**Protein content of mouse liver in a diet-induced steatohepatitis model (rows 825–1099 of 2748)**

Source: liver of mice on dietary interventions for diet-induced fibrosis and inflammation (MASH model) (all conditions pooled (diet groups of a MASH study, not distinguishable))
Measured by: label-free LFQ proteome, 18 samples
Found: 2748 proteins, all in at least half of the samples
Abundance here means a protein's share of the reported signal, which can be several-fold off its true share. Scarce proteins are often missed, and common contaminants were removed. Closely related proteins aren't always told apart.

825. 26S proteasome non-ATPase regulatory subunit 7 (Psmd7) [P26516]; 0.021%
826. Y-box-binding protein 1 (Ybx1) [P62960]; 0.021%
827. Alpha-actinin-1 (Actn1) [Q7TPR4]; 0.021%
828. Calcium-regulated heat stable protein 1 (Carhsp1) [Q9CR86]; 0.021%
829. 26S proteasome non-ATPase regulatory subunit 6 (Psmd6) [Q99JI4]; 0.021%
830. Very long chain fatty acid elongase 5 (Elovl5) [Q8BHI7]; 0.021%, found in 17 of 18
831. Sideroflexin-1 (Sfxn1) [Q99JR1]; 0.021%
832. Secernin-2 (Scrn2) [Q8VCA8]; 0.021%
833. Persulfide dioxygenase ETHE1, mitochondrial (Ethe1) [Q9DCM0]; 0.021%
834. NADH dehydrogenase [ubiquinone] 1 subunit C2 (Ndufc2) [Q9CQ54]; 0.021%
835. Poly(rC)-binding protein 1 (Pcbp1) [P60335]; 0.021%
836. NADH dehydrogenase [ubiquinone] 1 alpha subcomplex subunit 10, mitochondrial (Ndufa10) [Q99LC3]; 0.021%
837. ATP synthase F(0) complex subunit f, mitochondrial (Atp5mf) [P56135]; 0.021%
838. Inorganic pyrophosphatase 2, mitochondrial (Ppa2) [Q91VM9]; 0.021%
839. Glucosidase 2 subunit beta (Prkcsh) [O08795]; 0.021%
840. Prelamin-A/C (Lmna) [P48678]; 0.021%
841. Phospholipid hydroperoxide glutathione peroxidase GPX4 (Gpx4) [O70325]; 0.021%
842. DnaJ homolog subfamily A member 2 (Dnaja2) [Q9QYJ0]; 0.02%
843. Moesin (Msn) [P26041]; 0.02%
844. Low molecular weight phosphotyrosine protein phosphatase (Acp1) [Q9D358]; 0.02%
845. N-acetyltaurine hydrolase (Pter) [Q60866]; 0.02%
846. L-xylulose reductase (Dcxr) [Q91X52]; 0.02%
847. Thioredoxin reductase 1, cytoplasmic (Txnrd1) [Q9JMH6]; 0.02%
848. MICOS complex subunit Mic19 (Chchd3) [Q9CRB9]; 0.02%
849. NADH dehydrogenase [ubiquinone] iron-sulfur protein 2, mitochondrial (Ndufs2) [Q91WD5]; 0.02%
850. Thioredoxin, mitochondrial (Txn2) [P97493]; 0.02%
851. Serine/threonine-protein phosphatase PP1-beta catalytic subunit (Ppp1cb) [P62141]; 0.02%
852. NAD(P)H-hydrate epimerase (Naxe) [Q8K4Z3]; 0.02%
853. Lysosome-associated membrane glycoprotein 2 (Lamp2) [P17047]; 0.02%
854. Protein CREG1 (Creg1) [O88668]; 0.02%
855. Puromycin-sensitive aminopeptidase (Npepps) [Q11011]; 0.02%
856. Tubulin beta-5 chain (Tubb5) [P99024]; 0.02%
857. Proliferation-associated protein 2G4 (Pa2g4) [P50580]; 0.02%
858. Phenylalanine--tRNA ligase beta subunit (Farsb) [Q9WUA2]; 0.02%
859. Mitochondrial coenzyme A transporter SLC25A42 (Slc25a42) [Q8R0Y8]; 0.02%
860. Fanconi anemia group G protein homolog (Fancg) [Q9EQR6]; 0.02%, found in 17 of 18
861. S-adenosylmethionine synthase isoform type-2 (Mat2a) [Q3THS6]; 0.02%
862. UDP-glucose:glycoprotein glucosyltransferase 1 (Uggt1) [Q6P5E4]; 0.02%
863. Methylcrotonoyl-CoA carboxylase beta chain, mitochondrial (Mccc2) [Q3ULD5]; 0.02%
864. 26S proteasome non-ATPase regulatory subunit 2 (Psmd2) [Q8VDM4]; 0.02%
865. Ubiquitin carboxyl-terminal hydrolase 7 (Usp7) [Q6A4J8]; 0.02%
866. Small ribosomal subunit protein eS27 (Rps27) [Q6ZWU9]; 0.02%
867. Solute carrier family 2, facilitated glucose transporter member 2 (Slc2a2) [P14246]; 0.02%
868. 2-Hydroxyacid oxidase 1 (Hao1) [Q9WU19]; 0.02%
869. Actin-related protein 2 (Actr2) [P61161]; 0.02%
870. Eukaryotic translation initiation factor 4H (Eif4h) [Q9WUK2]; 0.02%
871. Asparagine--tRNA ligase, cytoplasmic (Nars1) [Q8BP47]; 0.02%
872. Guanine nucleotide-binding protein G(i) subunit alpha-2 (Gnai2) [P08752]; 0.02%
873. 26S proteasome regulatory subunit 10B (Psmc6) [P62334]; 0.019%
874. Phospholipid-transporting ATPase 11C (Atp11c) [Q9QZW0]; 0.019%
875. Mitochondrial import inner membrane translocase subunit Tim8 A (Timm8a1) [Q9WVA2]; 0.019%
876. Actin-related protein 2/3 complex subunit 2 (Arpc2) [Q9CVB6]; 0.019%
877. Enoyl-CoA delta isomerase 2 (Eci2) [Q9WUR2]; 0.019%
878. Ras-related protein Rab-5C (Rab5c) [P35278]; 0.019%
879. Bifunctional 3'-phosphoadenosine 5'-phosphosulfate synthase 2 (Papss2) [O88428]; 0.019%
880. Malonyl-CoA decarboxylase, mitochondrial (Mlycd) [Q99J39]; 0.019%
881. Glucosamine 6-phosphate N-acetyltransferase (Gnpnat1) [Q9JK38]; 0.019%
882. RNA-splicing ligase RtcB homolog (Rtcb) [Q99LF4]; 0.019%
883. Solute carrier organic anion transporter family member 1B2 (Slco1b2) [Q9JJL3]; 0.019%
884. Unconventional myosin-Ib (Myo1b) [P46735]; 0.019%
885. Exportin-2 (Cse1l) [Q9ERK4]; 0.019%
886. Leucine-rich PPR motif-containing protein, mitochondrial (Lrpprc) [Q6PB66]; 0.019%
887. Cytochrome P450, family 2, subfamily c, polypeptide 67 (Cyp2c67) [Q569X9]; 0.019%
888. Eukaryotic translation initiation factor 3 subunit B (Eif3b) [Q8JZQ9]; 0.019%
889. Regulator of microtubule dynamics protein 3 (Rmdn3) [Q3UJU9]; 0.019%
890. NADH dehydrogenase [ubiquinone] 1 alpha subcomplex subunit 13 (Ndufa13) [Q9ERS2]; 0.019%
891. N-acetyltransferase 8F1 (Nat8f1/Nat8b-ps) [Q9JIZ0]; 0.019%, found in 13 of 18
892. Threonine synthase-like 2 (Thnsl2) [Q80W22]; 0.019%
893. Vesicular integral-membrane protein VIP36 (Lman2) [Q9DBH5]; 0.019%
894. NADH dehydrogenase [ubiquinone] 1 beta subcomplex subunit 10 (Ndufb10) [Q9DCS9]; 0.019%
895. Cullin-associated NEDD8-dissociated protein 1 (Cand1) [Q6ZQ38]; 0.019%
896. Catenin alpha-1 (Ctnna1) [P26231]; 0.019%
897. DAZ-associated protein 1 (Dazap1) [Q9JII5]; 0.019%
898. Oxaloacetate tautomerase FAHD1, mitochondrial (Fahd1) [Q8R0F8]; 0.019%
899. Major vault protein (Mvp) [Q9EQK5]; 0.019%
900. Tripeptidyl-peptidase 1 (Tpp1) [O89023]; 0.019%
901. Thyroid hormone-inducible hepatic protein (Thrsp) [Q62264]; 0.019%, found in 13 of 18
902. Vesicle-associated membrane protein-associated protein A (Vapa) [Q9WV55]; 0.019%
903. Very-long-chain (3R)-3-hydroxyacyl-CoA dehydratase 3 (Hacd3) [Q8K2C9]; 0.019%
904. Eukaryotic translation initiation factor 3 subunit I (Eif3i) [Q9QZD9]; 0.019%
905. Dihydrofolate reductase (Dhfr) [P00375]; 0.018%
906. Chloride intracellular channel protein 4 (Clic4) [Q9QYB1]; 0.018%
907. Guanine nucleotide-binding protein G(I)/G(S)/G(T) subunit beta-1 (Gnb1) [P62874]; 0.018%
908. Dipeptidyl peptidase 4 (Dpp4) [P28843]; 0.018%
909. Regulator of microtubule dynamics protein 1 (Rmdn1) [Q9DCV4]; 0.018%
910. Phosphomannomutase 2 (Pmm2) [Q9Z2M7]; 0.018%
911. Transmembrane emp24 domain-containing protein 2 (Tmed2) [Q9R0Q3]; 0.018%
912. Progranulin (Grn) [P28798]; 0.018%
913. (3R)-3-hydroxyacyl-CoA dehydrogenase (Hsd17b8) [P50171]; 0.018%
914. Translocon-associated protein subunit delta (Ssr4) [Q62186]; 0.018%
915. Thiopurine S-methyltransferase (Tpmt) [O55060]; 0.018%
916. Carboxylesterase 1C (Ces1c) [P23953]; 0.018%
917. Large ribosomal subunit protein bL12m (Mrpl12) [Q9DB15]; 0.018%
918. Adapter Sh3bgrl (Sh3bgrl) [Q9JJU8]; 0.018%
919. Platelet glycoprotein 4 (Cd36) [Q08857]; 0.018%
920. DnaJ homolog subfamily B member 11 (Dnajb11) [Q99KV1]; 0.018%
921. Eukaryotic initiation factor 4A-II (Eif4a2) [P10630]; 0.018%
922. Spliceosome RNA helicase Ddx39b (Ddx39b) [Q9Z1N5]; 0.018%
923. Plastin-3 (Pls3) [Q99K51]; 0.018%
924. Isobutyryl-CoA dehydrogenase, mitochondrial (Acad8) [Q9D7B6]; 0.018%
925. Protein transport protein Sec24A (Sec24a) [Q3U2P1]; 0.018%
926. RNA-binding protein 3 (Rbm3) [O89086]; 0.018%, found in 13 of 18
927. Acyl-coenzyme A oxidase (Q8BW35); 0.018%
928. Actin-related protein 2/3 complex subunit 5 (Arpc5) [Q9CPW4]; 0.018%
929. Tubulin alpha-1A chain (Tuba1a/Tuba3a) [P68369]; 0.018%, found in 16 of 18
930. Retinol dehydrogenase 16 (Rdh16) [O54909]; 0.018%
931. Coatomer subunit alpha (Copa) [Q8CIE6]; 0.018%
932. Dihydropyrimidinase-related protein 2 (Dpysl2) [O08553]; 0.018%
933. Peptidyl-prolyl cis-trans isomerase FKBP1A (Fkbp1a) [P26883]; 0.018%
934. Vesicle-trafficking protein SEC22b (Sec22b) [O08547]; 0.018%
935. Dipeptidyl peptidase 3 (Dpp3) [Q99KK7]; 0.018%
936. Eukaryotic translation initiation factor 2 subunit 1 (Eif2s1) [Q6ZWX6]; 0.018%
937. Heterogeneous nuclear ribonucleoprotein A1 (Hnrnpa1) [P49312]; 0.018%
938. Lysosomal acid lipase/cholesteryl ester hydrolase (Lipa) [Q9Z0M5]; 0.018%
939. Sarcoplasmic/endoplasmic reticulum calcium ATPase 2 (Atp2a2) [O55143]; 0.017%
940. 2-amino-3-ketobutyrate coenzyme A ligase, mitochondrial (Gcat) [O88986]; 0.017%
941. Acylamino-acid-releasing enzyme (Apeh) [Q8R146]; 0.017%
942. Ras-related C3 botulinum toxin substrate 1 (Rac1/Rac3) [P63001]; 0.017%, found in 16 of 18
943. NADH dehydrogenase [ubiquinone] 1 beta subcomplex subunit 3 (Ndufb3) [Q9CQZ6]; 0.017%, found in 16 of 18
944. Mitochondrial-processing peptidase subunit alpha (Pmpca) [Q9DC61]; 0.017%
945. Glutathione S-transferase omega-1 (Gsto1) [O09131]; 0.017%
946. Leukotriene-B4 omega-hydroxylase 3 (Cyp4f14) [Q9EP75]; 0.017%
947. Elongin-C (Eloc) [P83940]; 0.017%
948. Major urinary protein 1 (Mup1) [P11588]; 0.017%, found in 13 of 18
949. Microtubule-actin cross-linking factor 1, isoforms 1/2/3/4 (Macf1) [Q9QXZ0]; 0.017%
950. Mitochondrial glutamate carrier 1 (Slc25a22) [Q9D6M3]; 0.017%
951. Elongin-B (Elob) [P62869]; 0.017%
952. Protein transport protein Sec61 subunit alpha isoform 1 (Sec61a1) [P61620]; 0.017%
953. Coatomer subunit beta' (Copb2) [O55029]; 0.017%
954. Proteasome subunit beta type-2 (Psmb2) [Q9R1P3]; 0.017%
955. Complex I assembly factor ACAD9, mitochondrial (Acad9) [Q8JZN5]; 0.017%
956. Haloacid dehalogenase-like hydrolase domain-containing protein 3 (Hdhd3) [Q9CYW4]; 0.017%
957. Short/branched chain specific acyl-CoA dehydrogenase, mitochondrial (Acadsb) [Q9DBL1]; 0.017%
958. Peptidyl-prolyl cis-trans isomerase FKBP3 (Fkbp3) [Q62446]; 0.017%
959. Coatomer subunit zeta-1 (Copz1) [P61924]; 0.017%
960. Eukaryotic translation initiation factor 1 (Eif1) [P48024]; 0.017%
961. Hydroxylysine kinase (Hykk) [Q5U5V2]; 0.017%
962. Filamin-B (Flnb) [Q80X90]; 0.017%
963. Gamma-butyrobetaine dioxygenase (Bbox1) [Q924Y0]; 0.017%
964. AP-2 complex subunit alpha-2 (Ap2a2) [P17427]; 0.017%
965. Transmembrane emp24 domain-containing protein 4 (Tmed4) [Q8R1V4]; 0.017%
966. Prolow-density lipoprotein receptor-related protein 1 (Lrp1) [Q91ZX7]; 0.017%
967. Thyroid hormone receptor interactor 11 (Trip11) [E9Q512]; 0.017%, found in 15 of 18
968. Atlastin-3 (Atl3) [Q91YH5]; 0.017%
969. Hydroxysteroid dehydrogenase-like protein 2 (Hsdl2) [Q2TPA8]; 0.017%
970. Cytochrome b-c1 complex subunit 8 (Uqcrq) [Q9CQ69]; 0.016%
971. Deubiquitinating protein VCPIP1 (Vcpip1) [Q8CDG3]; 0.016%, found in 14 of 18
972. Exosome RNA helicase MTR4 (Mtrex) [Q9CZU3]; 0.016%, found in 16 of 18
973. TBC1 domain family member 8B (Tbc1d8b) [A3KGB4]; 0.016%
974. Collagen alpha-1(VI) chain (Col6a1) [Q04857]; 0.016%, found in 17 of 18
975. Galactokinase (Galk1) [Q9R0N0]; 0.016%
976. Coatomer subunit delta (Arcn1) [Q5XJY5]; 0.016%
977. Ras-related protein Rab-7a (Rab7a) [P51150]; 0.016%
978. 26S proteasome regulatory subunit 7 (Psmc2) [P46471]; 0.016%
979. Prolyl endopeptidase (Prep) [Q9QUR6]; 0.016%
980. UV excision repair protein RAD23 homolog B (Rad23b) [P54728]; 0.016%
981. Proteasomal ubiquitin receptor ADRM1 (Adrm1) [Q9JKV1]; 0.016%
982. Actin, alpha skeletal muscle (Acta1) [P68134]; 0.016%, found in 15 of 18
983. Alanine--tRNA ligase, cytoplasmic (Aars1) [Q8BGQ7]; 0.016%
984. Succinate dehydrogenase cytochrome b560 subunit, mitochondrial (Sdhc) [Q9CZB0]; 0.016%
985. Carboxylesterase 1E (Ces1e) [Q64176]; 0.016%
986. 5-formyltetrahydrofolate cyclo-ligase (Mthfs) [Q3TYX5]; 0.016%
987. UDP-glucuronosyltransferase 1A6 (Ugt1a6) [Q64435]; 0.016%
988. Protein S100-A11 (S100a11) [P50543]; 0.016%, found in 9 of 18
989. Collagen alpha-3(VI) chain (Col6a3) [E9PWQ3]; 0.016%, found in 17 of 18
990. Vacuolar protein sorting-associated protein 35 (Vps35) [Q9EQH3]; 0.016%
991. Mitochondrial import inner membrane translocase subunit TIM44 (Timm44) [O35857]; 0.016%
992. Alanine aminotransferase 2 (Gpt2) [Q8BGT5]; 0.016%
993. Acyl carrier protein, mitochondrial (Ndufab1) [Q9CR21]; 0.016%
994. Actin-related protein 2/3 complex subunit 4 (Arpc4) [P59999]; 0.016%
995. Ethylmalonyl-CoA decarboxylase (Echdc1) [Q9D9V3]; 0.016%
996. Dynein, axonemal, heavy chain 14 (Dnah14) [A0A140LIJ4]; 0.016%, found in 16 of 18
997. Cytochrome P450 2C70 (Cyp2c70) [Q91W64]; 0.016%
998. Thioredoxin reductase 2, mitochondrial (Txnrd2) [Q9JLT4]; 0.016%
999. Metalloreductase STEAP4 (Steap4) [Q923B6]; 0.016%
1000. Ras-related protein Rab-2A (Rab2a/Rab2b) [P53994]; 0.016%
1001. Sedoheptulokinase (Shpk) [Q9D5J6]; 0.016%
1002. Probable ATP-dependent RNA helicase DDX5 (Ddx5) [Q61656]; 0.016%
1003. Legumain (Lgmn) [O89017]; 0.016%
1004. BOS complex subunit NOMO1 (Nomo1) [Q6GQT9]; 0.016%
1005. 26S proteasome non-ATPase regulatory subunit 1 (Psmd1) [Q3TXS7]; 0.016%
1006. Arsenite methyltransferase (As3mt) [Q91WU5]; 0.016%
1007. Non-POU domain-containing octamer-binding protein (Nono) [Q99K48]; 0.016%
1008. Casein kinase II subunit alpha (Csnk2a1) [Q60737]; 0.016%
1009. Septin-2 (Septin2) [P42208]; 0.016%
1010. Cytochrome P450 2C37 (Cyp2c37) [P56654]; 0.016%, found in 17 of 18
1011. Large ribosomal subunit protein mL45 (Mrpl45) [Q9D0Q7]; 0.016%, found in 16 of 18
1012. Tryptophan 2,3-dioxygenase (Tdo2) [P48776]; 0.016%
1013. Galectin-3 (Lgals3) [P16110]; 0.016%, found in 12 of 18
1014. Heme oxygenase 2 (Hmox2) [O70252]; 0.016%
1015. Immunoglobulin heavy constant mu (Ighm) [P01872]; 0.015%
1016. Nucleobindin-1 (Nucb1) [Q02819]; 0.015%
1017. Obg-like ATPase 1 (Ola1) [Q9CZ30]; 0.015%
1018. Cofilin-2 (Cfl2) [P45591]; 0.015%
1019. Integrin beta-1 (Itgb1) [P09055]; 0.015%
1020. Calumenin (Calu) [O35887]; 0.015%
1021. PB1 domain-containing protein (Tfg) [Q9D828]; 0.015%
1022. Phosphatidylcholine transfer protein (Pctp) [P53808]; 0.015%
1023. Coactosin-like protein (Cotl1) [Q9CQI6]; 0.015%
1024. Eukaryotic peptide chain release factor GTP-binding subunit ERF3A (Gspt1) [Q8R050]; 0.015%
1025. 26S proteasome non-ATPase regulatory subunit 13 (Psmd13) [Q9WVJ2]; 0.015%
1026. PAT complex subunit CCDC47 (Ccdc47) [Q9D024]; 0.015%
1027. Glutaredoxin-related protein 5, mitochondrial (Glrx5) [Q80Y14]; 0.015%, found in 17 of 18
1028. Thioredoxin domain-containing protein 17 (Txndc17) [Q9CQM5]; 0.015%
1029. Lon protease homolog 2, peroxisomal (Lonp2) [Q9DBN5]; 0.015%
1030. Eukaryotic translation initiation factor 2 subunit 2 (Eif2s2) [Q99L45]; 0.015%
1031. Ras GTPase-activating protein-binding protein 2 (G3bp2) [P97379]; 0.015%
1032. Eukaryotic translation initiation factor 3 subunit M (Eif3m) [Q99JX4]; 0.015%
1033. Acetyl-CoA acetyltransferase, cytosolic (Acat2) [Q8CAY6]; 0.015%
1034. Coatomer subunit gamma-1 (Copg1) [Q9QZE5]; 0.015%
1035. Actin-related protein 2/3 complex subunit 3 (Arpc3) [Q9JM76]; 0.015%
1036. Fatty-acid amide hydrolase 1 (Faah) [O08914]; 0.015%
1037. Ferritin light chain 1 (Ftl1) [P29391]; 0.015%
1038. Acyl-CoA 6-desaturase (Fads2) [Q9Z0R9]; 0.015%
1039. Serine/threonine-protein phosphatase 2A catalytic subunit alpha isoform (Ppp2ca) [P63330]; 0.015%
1040. NAD kinase 2, mitochondrial (Nadk2) [Q8C5H8]; 0.015%
1041. Talin-1 (Tln1) [P26039]; 0.015%
1042. DNA damage-binding protein 1 (Ddb1) [Q3U1J4]; 0.015%
1043. Hepatoma-derived growth factor (Hdgf) [P51859]; 0.015%
1044. 5-oxoprolinase (Oplah) [Q8K010]; 0.015%
1045. Glutathione S-transferase theta-3 (Gstt3) [Q99L20]; 0.015%
1046. Ighg2a [Q58E56]; 0.015%, found in 17 of 18
1047. Clathrin light chain B (Cltb) [Q6IRU5]; 0.015%
1048. DnaJ homolog subfamily C member 3 (Dnajc3) [Q91YW3]; 0.015%
1049. TAR DNA-binding protein 43 (Tardbp) [Q921F2]; 0.015%
1050. Epidermal growth factor receptor (Egfr) [Q01279]; 0.015%
1051. Cysteine-rich protein 2 (Crip2) [Q9DCT8]; 0.015%
1052. Collagen alpha-1(XIV) chain (Col14a1) [B7ZNH7]; 0.015%
1053. Splicing factor, proline- and glutamine-rich (Sfpq) [Q8VIJ6]; 0.015%
1054. ATP-dependent RNA helicase DDX3X (Ddx3x/D1Pas1) [Q62167]; 0.015%
1055. Ppfia1 protein (Ppfia1) [B2RXW8]; 0.015%, found in 16 of 18
1056. THO complex subunit 4 (Alyref) [O08583]; 0.015%, found in 13 of 18
1057. Retinol-binding protein 4 (Rbp4) [Q00724]; 0.015%
1058. Valine--tRNA ligase (Vars1) [Q9Z1Q9]; 0.015%
1059. Kynurenine--oxoglutarate transaminase 1 (Kyat1) [Q8BTY1]; 0.014%
1060. V-type proton ATPase catalytic subunit A (Atp6v1a) [P50516]; 0.014%
1061. Phosphatidylinositol-binding clathrin assembly protein (Picalm) [Q7M6Y3]; 0.014%
1062. von Willebrand factor A domain-containing protein 8 (Vwa8) [Q8CC88]; 0.014%
1063. Cytochrome P450 2C54 (Cyp2c54) [Q6XVG2]; 0.014%
1064. Predicted gene, 32742 (Gm32742) [A0A1B0GT42]; 0.014%
1065. 26S proteasome non-ATPase regulatory subunit 12 (Psmd12) [Q9D8W5]; 0.014%
1066. Galectin-3-binding protein (Lgals3bp) [Q07797]; 0.014%
1067. NADH:ubiquinone oxidoreductase core subunit V3 (Ndufv3) [Q3U422]; 0.014%
1068. AHNAK nucleoprotein (Ahnak) [E9Q616]; 0.014%, found in 17 of 18
1069. S-methyl-5'-thioadenosine phosphorylase (Mtap) [Q9CQ65]; 0.014%
1070. Scaffold attachment factor B1 (Safb/Safb2) [D3YXK2]; 0.014%
1071. Bleomycin hydrolase (Blmh) [Q8R016]; 0.014%
1072. Costars family protein ABRACL (Abracl) [Q4KML4]; 0.014%
1073. N-fatty-acyl-amino acid synthase/hydrolase PM20D1 (Pm20d1) [Q8C165]; 0.014%
1074. Histamine N-methyltransferase (Hnmt) [Q91VF2]; 0.014%
1075. Peptidyl-tRNA hydrolase 2, mitochondrial (Ptrh2) [Q8R2Y8]; 0.014%, found in 17 of 18
1076. Peptidyl-prolyl cis-trans isomerase D (Ppid) [Q9CR16]; 0.014%
1077. RNA-binding protein FUS (Fus) [P56959]; 0.014%
1078. Citramalyl-CoA lyase, mitochondrial (Clybl) [Q8R4N0]; 0.014%
1079. F-actin-capping protein subunit alpha-1 (Capza1) [P47753]; 0.014%
1080. Sorting and assembly machinery component 50 homolog (Samm50) [Q8BGH2]; 0.014%
1081. Bax inhibitor 1 (Tmbim6) [Q9D2C7]; 0.014%
1082. Ras-related protein Rab-18 (Rab18) [P35293]; 0.014%
1083. NADH dehydrogenase [ubiquinone] 1 beta subcomplex subunit 7 (Ndufb7) [Q9CR61]; 0.014%, found in 17 of 18
1084. Syntaxin-12 (Stx12) [Q9ER00]; 0.014%, found in 17 of 18
1085. Acylcarnitine hydrolase (Ces2c) [Q91WG0]; 0.014%
1086. Caprin-1 (Caprin1) [Q60865]; 0.014%
1087. Transcriptional activator protein Pur-alpha (Pura) [P42669]; 0.014%
1088. Immunity-related GTPase family M protein 1 (Irgm1) [Q60766]; 0.014%
1089. Proteasome subunit beta type-4 (Psmb4) [P99026]; 0.014%
1090. Eukaryotic translation initiation factor 1A, X-chromosomal (Eif1ax) [Q8BMJ3]; 0.014%
1091. Eukaryotic translation initiation factor 3 subunit C (Eif3c) [Q8R1B4]; 0.014%
1092. Ras-related protein Rab-1B (Rab1b) [Q9D1G1]; 0.014%
1093. Carboxylic ester hydrolase (Ces2g) [Q8R097]; 0.014%
1094. Proteasome subunit beta type-5 (Psmb5) [O55234]; 0.014%
1095. Protein kinase C and casein kinase substrate in neurons protein 2 (Pacsin2) [Q9WVE8]; 0.014%
1096. Cytochrome P450 7B1 (Cyp7b1) [Q60991]; 0.014%
1097. FGGY carbohydrate kinase domain-containing protein (Fggy) [A2AJL3]; 0.014%
1098. Small nuclear ribonucleoprotein Sm D1 (Snrpd1) [P62315]; 0.014%
1099. ATP-binding cassette sub-family E member 1 (Abce1) [P61222]; 0.014%